## Proteins in leaves of MoXYL1-expressing transgenic rice (Oryza sativa) inoculated with Magnaporthe oryzae (rows 1–198 of 1584)

Transgenic Nipponbare rice lines express MoXYL1, an endo-1,4-beta-xylanase from the blast fungus Magnaporthe oryzae, under a rice DUF26 domain gene promoter. MoXYL1 triggers plant cell death and defense responses. Leaves of two independent lines were inoculated with M. oryzae, and total protein was measured by label-free data-independent acquisition mass spectrometry against a rice-only database.

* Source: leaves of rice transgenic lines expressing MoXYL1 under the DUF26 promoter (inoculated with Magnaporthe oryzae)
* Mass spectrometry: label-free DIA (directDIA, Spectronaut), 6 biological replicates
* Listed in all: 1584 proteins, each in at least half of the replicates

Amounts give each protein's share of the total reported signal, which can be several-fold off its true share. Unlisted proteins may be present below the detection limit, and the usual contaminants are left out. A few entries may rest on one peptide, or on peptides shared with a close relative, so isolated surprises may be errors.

| rank | gene | name | abundance (ppm) | detected in |
| --- | --- | --- | --- | --- |
| 1 | RBCS1 | Ribulose bisphosphate carboxylase small subunit, chloroplastic 2 | 46000 | 6/6 |
| 2 | H2B.3/H2B.4/H2B.10/… | Histone H2B.3 | 23000 | 6/6 |
| 3 | ALDP | Fructose-bisphosphate aldolase, chloroplastic | 18000 | 6/6 |
| 4 | FBA3 | Fructose-bisphosphate aldolase 3, cytoplasmic | 17000 | 6/6 |
| 5 | GAPC2 | Glyceraldehyde-3-phosphate dehydrogenase 2, cytosolic | 16000 | 6/6 |
| 6 | Os10g0478200 | Malate dehydrogenase, cytoplasmic | 16000 | 6/6 |
| 7 | RCA | Ribulose bisphosphate carboxylase/oxygenase activase, chloroplastic | 15000 | 6/6 |
| 8 | REFA1 | Elongation factor 1-alpha | 15000 | 6/6 |
| 9 | TPI | Triosephosphate isomerase, cytosolic | 15000 | 6/6 |
| 10 | GAPC1 | Glyceraldehyde-3-phosphate dehydrogenase 1, cytosolic | 13000 | 6/6 |
| 11 | LOC_Os03g22430 | ATP-dependent Clp protease proteolytic subunit | 12000 | 3/6 |
| 12 | CATA | Catalase isozyme A | 11000 | 6/6 |
| 13 | LOC_Os11g26850 | Adenosylhomocysteinase | 11000 | 6/6 |
| 14 | CAB1R | Chlorophyll a-b binding protein 1, chloroplastic | 9700 | 6/6 |
| 15 | LOC_Os12g10580 | Ribulose bisphosphate carboxylase large chain | 9600 | 6/6 |
| 16 | COMT | Flavone 3'-O-methyltransferase 1 | 9500 | 6/6 |
| 17 | Os02g0718900 | ADP,ATP carrier protein, mitochondrial | 8700 | 6/6 |
| 18 | CAB2R | Chlorophyll a-b binding protein 2, chloroplastic | 8600 | 6/6 |
| 19 | POX22.3 | Peroxidase 22.3 | 8300 | 6/6 |
| 20 | Os12g0623900 | 5-methyltetrahydropteroyltriglutamate--homocysteine methyltransferase 1 | 8100 | 6/6 |
| 21 | LOC_Os11g33090 | Amidase family protein, putative, expressed | 7500 | 4/6 |
| 22 | LOC_Os03g04410 | Aconitate hydratase | 7200 | 6/6 |
| 23 | RPS27AA | Ubiquitin-ribosomal protein eS31z fusion protein | 7100 | 6/6 |
| 24 | LOC_Os10g21250 | photosystem I | 7000 | 6/6 |
| 25 | LOC_Os11g47760 | Heat shock cognate 70 kDa protein, putative, expressed | 6400 | 6/6 |
| 26 | GLU | Ferredoxin-dependent glutamate synthase, chloroplastic | 5900 | 6/6 |
| 27 | LOC_Os03g16860 | 70 kDa heat shock protein | 5600 | 6/6 |
| 28 | GLYI-11 | Lactoylglutathione lyase | 5100 | 6/6 |
| 29 | LOC_Os11g13890 | Chlorophyll a-b binding protein, chloroplastic | 5100 | 6/6 |
| 30 | BAS1 | 2-Cys peroxiredoxin BAS1, chloroplastic | 5000 | 6/6 |
| 31 | RCABP89 | Chlorophyll a-b binding protein, chloroplastic | 4800 | 6/6 |
| 32 | Os02g0794700 | Leucine aminopeptidase 2, chloroplastic | 4700 | 6/6 |
| 33 | LOC_Os03g03720 | Glyceraldehyde-3-phosphate dehydrogenase | 4200 | 6/6 |
| 34 | SAM2 | S-adenosylmethionine synthase 2 | 4200 | 6/6 |
| 35 | Os04g0650000 | Oryzain alpha chain | 4000 | 6/6 |
| 36 | MDAR4 | Monodehydroascorbate reductase 4, cytosolic | 4000 | 6/6 |
| 37 | PSBS1 | Photosystem II 22 kDa protein 1, chloroplastic | 4000 | 6/6 |
| 38 | LOC_Os03g52840 | Serine hydroxymethyltransferase | 3900 | 6/6 |
| 39 | LOC_Os12g43450 | Os12g0630200 protein | 3900 | 6/6 |
| 40 | SODCP | Superoxide dismutase [Cu-Zn], chloroplastic | 3900 | 6/6 |
| 41 | CLPC2 | Chaperone protein ClpC2, chloroplastic | 3800 | 6/6 |
| 42 | ACT1 | Actin-1 | 3800 | 6/6 |
| 43 | Os08g0191100 | Putative aconitate hydratase, cytoplasmic | 3700 | 6/6 |
| 44 | Os01g0164600 | Probable protein phosphatase 2C 1 | 3500 | 5/6 |
| 45 | LTPL1 | Non-specific lipid transfer protein-like 1 | 3400 | 6/6 |
| 46 | LOC_Os10g21290 | Cytochrome f | 3400 | 6/6 |
| 47 | LOC_Os03g50480 | phosphoglucomutase (alpha-D-glucose-1,6-bisphosphate-dependent) | 3400 | 6/6 |
| 48 | GLN2 | Glutamine synthetase, chloroplastic | 3300 | 6/6 |
| 49 | PIP2-7 | Probable aquaporin PIP2-7 | 3200 | 6/6 |
| 50 | LOC_Os12g23200 | Photosystem I reaction center subunit XI, chloroplastic | 3100 | 6/6 |
| 51 | GAPC3 | Glyceraldehyde-3-phosphate dehydrogenase 3, cytosolic | 3100 | 6/6 |
| 52 | LOC_Os11g02400 | Non-specific lipid-transfer protein | 3100 | 6/6 |
| 53 | Os11g0148500 | Pyruvate kinase 1, cytosolic | 3100 | 6/6 |
| 54 | GLN1-1 | Glutamine synthetase cytosolic isozyme 1-1 | 3100 | 6/6 |
| 55 | LOC_Os03g14450 | phosphopyruvate hydratase | 3000 | 6/6 |
| 56 | LOC_Os03g55090 | Alpha-1,4 glucan phosphorylase | 3000 | 6/6 |
| 57 | LOC_Os03g16920 | Heat shock cognate 70 kDa protein, putative, expressed | 3000 | 6/6 |
| 58 | Os02g0146600 | Eukaryotic initiation factor 4A-3 | 2900 | 6/6 |
| 59 | PSAH | Photosystem I reaction center subunit VI, chloroplastic | 2900 | 6/6 |
| 60 | AT9 | Acyl transferase 9 | 2900 | 6/6 |
| 61 | CAD8C | Probable cinnamyl alcohol dehydrogenase 8C | 2700 | 6/6 |
| 62 | CEBIP | Chitin elicitor-binding protein | 2700 | 6/6 |
| 63 | CATB | Catalase isozyme B | 2600 | 6/6 |
| 64 | LFNR2 | Ferredoxin--NADP reductase, leaf isozyme 2, chloroplastic | 2600 | 6/6 |
| 65 | Os03g0815200 | Probable methylenetetrahydrofolate reductase (NADH) | 2600 | 6/6 |
| 66 | RPS8 | Small ribosomal subunit protein eS8 | 2600 | 6/6 |
| 67 | AGPL2 | Glucose-1-phosphate adenylyltransferase large subunit 2, cytosolic | 2500 | 6/6 |
| 68 | PETE | Plastocyanin, chloroplastic | 2500 | 6/6 |
| 69 | PORA | Protochlorophyllide reductase A, chloroplastic | 2500 | 6/6 |
| 70 | SG12 | Large ribosomal subunit protein uL16y | 2400 | 6/6 |
| 71 | LOC_Os03g53800 | Glycosyl hydrolase family 3 N terminal domain containing protein, expressed | 2400 | 6/6 |
| 72 | LOC_Os11g38260 | Harpin binding protein 1, putative, expressed | 2400 | 6/6 |
| 73 | LOC_Os03g09020 | Os03g0189600 protein | 2400 | 6/6 |
| 74 | Os03g0776000 | Glucose-6-phosphate isomerase, cytosolic A | 2400 | 6/6 |
| 75 | ADH1 | Alcohol dehydrogenase 1 | 2400 | 6/6 |
| 76 | PAP2 | Probable plastid-lipid-associated protein 2, chloroplastic | 2300 | 6/6 |
| 77 | LOC_Os12g33610 | Phenylalanine ammonia-lyase | 2300 | 6/6 |
| 78 | LOC_Os03g21600 | Expressed protein | 2300 | 6/6 |
| 79 | Os01g0505400 | 2-hydroxyacyl-CoA lyase | 2200 | 6/6 |
| 80 | LOC_Os12g38000 | 60S ribosomal protein L2 | 2200 | 6/6 |
| 81 | CFBP1 | Fructose-1,6-bisphosphatase, cytosolic | 2200 | 6/6 |
| 82 | LOC_Os03g64020 | Expressed protein | 2100 | 6/6 |
| 83 | GER5 | Germin-like protein 8-14 | 2100 | 6/6 |
| 84 | LTP | Non-specific lipid-transfer protein 1 | 2100 | 6/6 |
| 85 | APX2 | L-ascorbate peroxidase 2, cytosolic | 2000 | 6/6 |
| 86 | LOC_Os12g14930 | ATP synthase protein MI25 | 2000 | 6/6 |
| 87 | PLD1 | Phospholipase D alpha 1 | 2000 | 6/6 |
| 88 | LOC_Os03g56280 | Malate dehydrogenase | 1900 | 6/6 |
| 89 | 4CL3 | 4-coumarate--CoA ligase 3 | 1900 | 6/6 |
| 90 | LOC_Os12g41210 | Os12g0605300 protein | 1900 | 6/6 |
| 91 | LOC_Os11g06750 | Os11g0168200 protein | 1900 | 6/6 |
| 92 | DPE2 | 4-alpha-glucanotransferase DPE2 | 1800 | 6/6 |
| 93 | RACK1A | Small ribosomal subunit protein RACK1z | 1800 | 6/6 |
| 94 | MDAR3 | Monodehydroascorbate reductase 3, cytosolic | 1800 | 6/6 |
| 95 | PSBS2 | Photosystem II 22 kDa protein 2, chloroplastic | 1800 | 6/6 |
| 96 | AGPS1 | Glucose-1-phosphate adenylyltransferase small subunit 1, chloroplastic/amyloplastic | 1800 | 6/6 |
| 97 | Os01g0760600 | Aspartate aminotransferase, cytoplasmic | 1800 | 6/6 |
| 98 | PAO | Pheophorbide a oxygenase, chloroplastic | 1700 | 6/6 |
| 99 | LOC_Os11g26860 | glycine hydroxymethyltransferase | 1700 | 6/6 |
| 100 | LOC_Os06g15990.1 | Aldehyde dehydrogenase | 1700 | 6/6 |
| 101 | Os07g0577700 | Succinate--CoA ligase [ADP-forming] subunit alpha, mitochondrial | 1700 | 6/6 |
| 102 | Os12g0104800 | Clathrin heavy chain 2 | 1700 | 6/6 |
| 103 | LOC_Os12g29760 | Oxidoreductase, aldo/keto reductase family protein, expressed | 1600 | 6/6 |
| 104 | Os07g0544800 | Oxygen-evolving enhancer protein 3, chloroplastic | 1600 | 6/6 |
| 105 | LOC_Os10g30580 | Cell division cycle protein 48, putative, expressed | 1600 | 6/6 |
| 106 | BIP1 | Heat shock 70 kDa protein BIP1 | 1600 | 6/6 |
| 107 | SUS2 | Sucrose synthase 2 | 1600 | 6/6 |
| 108 | LOC_Os11g32260 | Alpha-mannosidase | 1500 | 6/6 |
| 109 | PAL | Phenylalanine ammonia-lyase | 1500 | 6/6 |
| 110 | Os03g0267300 | Fructose-1,6-bisphosphatase, chloroplastic | 1500 | 6/6 |
| 111 | BIP4 | Heat shock 70 kDa protein BIP4 | 1500 | 6/6 |
| 112 | VDAC2 | Mitochondrial outer membrane protein porin 2 | 1500 | 6/6 |
| 113 | LOC_Os10g25130 | Alanine aminotransferase 2 | 1500 | 6/6 |
| 114 | LOC_Os03g38000 | 30S ribosomal protein S3, chloroplastic | 1500 | 6/6 |
| 115 | LOC_Os03g56670 | Photosystem I reaction center subunit III | 1500 | 6/6 |
| 116 | GLN1-2 | Glutamine synthetase cytosolic isozyme 1-2 | 1500 | 6/6 |
| 117 | FTSH1 | ATP-dependent zinc metalloprotease FTSH 1, chloroplastic | 1400 | 6/6 |
| 118 | MFP | Peroxisomal fatty acid beta-oxidation multifunctional protein | 1400 | 6/6 |
| 119 | FTSH2 | ATP-dependent zinc metalloprotease FTSH 2, chloroplastic | 1400 | 6/6 |
| 120 | LOC_Os03g60620 | Heat shock cognate 70 kDa protein 2, putative, expressed | 1400 | 6/6 |
| 121 | LOC_Os03g09900 | Cytochrome b561 and DOMON domain-containing protein | 1400 | 6/6 |
| 122 | PDC2 | Pyruvate decarboxylase 2 | 1400 | 6/6 |
| 123 | RAP | Aspartic proteinase | 1400 | 6/6 |
| 124 | LOC_Os10g08930 | 40S ribosomal protein S20, putative, expressed | 1400 | 6/6 |
| 125 | SALT | Salt stress-induced protein | 1400 | 6/6 |
| 126 | LOC_Os03g04590 | 60S ribosomal protein L23, putative, expressed | 1300 | 6/6 |
| 127 | LOC_Os03g53270 | Stem-specific protein TSJT1, putative, expressed | 1300 | 6/6 |
| 128 | TIP2-2 | Probable aquaporin TIP2-2 | 1300 | 6/6 |
| 129 | Os02g0621700 | Succinate--CoA ligase [ADP-forming] subunit beta, mitochondrial | 1300 | 6/6 |
| 130 | PBF1 | Proteasome subunit beta type-1 | 1300 | 6/6 |
| 131 | RAN2 | GTP-binding nuclear protein Ran-2 | 1300 | 6/6 |
| 132 | Os08g0548900 | Proteasome subunit alpha type-7-A | 1300 | 6/6 |
| 133 | LOC_Os03g64210 | 60 kDa chaperonin alpha subunit | 1300 | 6/6 |
| 134 | LOC_Os03g50540 | NADH-ubiquinone oxidoreductase 75 kDa subunit, mitochondrial, putative, expressed | 1300 | 6/6 |
| 135 | LOC_Os12g08770 | Photosystem I reaction center subunit N, chloroplastic | 1300 | 6/6 |
| 136 | Os01g0866200/H3 | Histone H3.2 | 1200 | 6/6 |
| 137 | Os05g0573700 | Ketol-acid reductoisomerase, chloroplastic | 1200 | 6/6 |
| 138 | LOC_Os03g11410 | mitochondrial processing peptidase | 1200 | 6/6 |
| 139 | SPS2 | Probable sucrose-phosphate synthase 2 | 1200 | 3/6 |
| 140 | ACT2 | Actin-2 | 1200 | 6/6 |
| 141 | LOC_Os12g36640 | Fiber protein Fb19, putative, expressed | 1200 | 6/6 |
| 142 | UGD3 | UDP-glucose 6-dehydrogenase 3 | 1200 | 6/6 |
| 143 | SDH1 | Succinate dehydrogenase [ubiquinone] flavoprotein subunit, mitochondrial | 1200 | 6/6 |
| 144 | R40C1 | Ricin B-like lectin R40C1 | 1200 | 6/6 |
| 145 | Os12g0628600 | Thaumatin-like protein | 1200 | 6/6 |
| 146 | CAD8A | Probable cinnamyl alcohol dehydrogenase 8A | 1200 | 6/6 |
| 147 | LOC_Os12g03880 | 60S acidic ribosomal protein P0 | 1200 | 6/6 |
| 148 | G6PGH1 | 6-phosphogluconate dehydrogenase, decarboxylating 1 | 1200 | 6/6 |
| 149 | LOC_Os11g02424 | Expressed protein | 1100 | 6/6 |
| 150 | AGPS2 | Glucose-1-phosphate adenylyltransferase small subunit 2, chloroplastic/amyloplastic/cytosolic | 1100 | 6/6 |
| 151 | Os02g0218200 | Aminopeptidase M1-A | 1100 | 6/6 |
| 152 | Os02g0532500 | Germin-like protein 2-4 | 1100 | 6/6 |
| 153 | LOC_Os10g11140 | phosphoglucomutase (alpha-D-glucose-1,6-bisphosphate-dependent) | 1100 | 6/6 |
| 154 | LOC_Os12g38170 | Os12g0569500 protein | 1100 | 6/6 |
| 155 | LOC_Os03g06200 | Phosphoserine aminotransferase | 1100 | 6/6 |
| 156 | FRK2 | Fructokinase-2 | 1100 | 6/6 |
| 157 | GSA | Glutamate-1-semialdehyde 2,1-aminomutase, chloroplastic | 1100 | 6/6 |
| 158 | ASMT1 | Acetylserotonin O-methyltransferase 1 | 1100 | 6/6 |
| 159 | RPE | Ribulose-phosphate 3-epimerase, chloroplastic | 1100 | 6/6 |
| 160 | GDCSH | Glycine cleavage system H protein, mitochondrial | 1100 | 6/6 |
| 161 | PRXIIC | Peroxiredoxin-2C | 1000 | 6/6 |
| 162 | PIP1-2 | Probable aquaporin PIP1-2 | 1000 | 6/6 |
| 163 | ASMT2 | Acetylserotonin O-methyltransferase 2 | 1000 | 6/6 |
| 164 | Os02g0815500 | Alcohol dehydrogenase class-3 | 1000 | 6/6 |
| 165 | Os03g0405500 | Probable nucleoredoxin 1-1 | 990 | 6/6 |
| 166 | Os08g0536000 | Pyruvate dehydrogenase E1 component subunit beta-1, mitochondrial | 990 | 6/6 |
| 167 | FRK1 | Fructokinase-1 | 990 | 6/6 |
| 168 | Os12g0615400 | 2-methyl-6-phytyl-1,4-hydroquinone methyltransferase 2, chloroplastic | 980 | 6/6 |
| 169 | PAP3 | Probable plastid-lipid-associated protein 3, chloroplastic | 970 | 6/6 |
| 170 | LOC_Os10g39260 | Eukaryotic aspartyl protease family protein, expressed | 960 | 6/6 |
| 171 | ACLB-1 | ATP-citrate synthase beta chain protein 1 | 960 | 6/6 |
| 172 | ENO1 | Enolase | 950 | 6/6 |
| 173 | Os01g0813400/ARF | ADP-ribosylation factor 1 | 940 | 6/6 |
| 174 | CAD2 | Cinnamyl alcohol dehydrogenase 2 | 940 | 6/6 |
| 175 | LOC_Os10g35010 | Chloroplast inner envelope protein, putative, expressed | 940 | 6/6 |
| 176 | AGPL3 | Glucose-1-phosphate adenylyltransferase large subunit 3, chloroplastic/amyloplastic | 940 | 6/6 |
| 177 | Os09g0509200 | Pyruvate dehydrogenase E1 component subunit beta-2, mitochondrial | 930 | 6/6 |
| 178 | LOC_Os12g17910 | 60 kDa chaperonin alpha subunit | 930 | 6/6 |
| 179 | GME-2 | GDP-mannose 3,5-epimerase 2 | 930 | 6/6 |
| 180 | RBP-L | RNA-binding protein L | 930 | 6/6 |
| 181 | HXK6 | Hexokinase-6 | 930 | 6/6 |
| 182 | TPP2 | Tripeptidyl-peptidase 2 | 910 | 6/6 |
| 183 | Os04g0656100 | Plasma membrane ATPase | 900 | 6/6 |
| 184 | ACLA-3 | ATP-citrate synthase alpha chain protein 3 | 890 | 6/6 |
| 185 | NDKR | Nucleoside diphosphate kinase 1 | 880 | 6/6 |
| 186 | LOC_Os11g02450 | Elongation factor P, putative, expressed | 880 | 6/6 |
| 187 | LOC_Os12g32240 | Eukaryotic translation initiation factor 5A | 870 | 6/6 |
| 188 | FBA1 | Fructose-bisphosphate aldolase 1, cytoplasmic | 870 | 6/6 |
| 189 | LOC_Os11g03780 | non-reducing end alpha-L-arabinofuranosidase | 860 | 5/6 |
| 190 | CDKF-1 | Cyclin-dependent kinase F-1 | 860 | 6/6 |
| 191 | PRXIIE-2 | Peroxiredoxin-2E-2, chloroplastic | 850 | 6/6 |
| 192 | LOC_Os03g40180 | Ribosomal protein L15 | 850 | 6/6 |
| 193 | MST3 | Sugar transport protein MST3 | 850 | 6/6 |
| 194 | LOC_Os10g31950 | acetyl-CoA C-acyltransferase | 840 | 6/6 |
| 195 | CHLP | Geranylgeranyl diphosphate reductase, chloroplastic | 840 | 6/6 |
| 196 | OAT | Ornithine aminotransferase, mitochondrial | 830 | 6/6 |
| 197 | Os08g0562700 | Puromycin-sensitive aminopeptidase | 820 | 6/6 |
| 198 | LOC_Os03g26890 | Retrotransposon protein, putative, unclassified | 820 | 6/6 |

Besides photosynthetic and glycolytic enzymes, peroxidase 22.3 and catalase A are prominent. The list combines two independent transgenic lines, and fungal proteins were not searched.